Title: APZ42_033657 CCDC66 domain-containing protein, Daphnia magna

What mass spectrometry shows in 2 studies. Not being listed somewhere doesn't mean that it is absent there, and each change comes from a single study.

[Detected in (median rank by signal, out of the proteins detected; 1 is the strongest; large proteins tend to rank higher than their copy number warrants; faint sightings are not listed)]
- gut | no. 380 of 5000 (1 study)
- whole body | no. 420 of 4400 (1 study)
- whole organism | no. 710 of 2300 (1 study)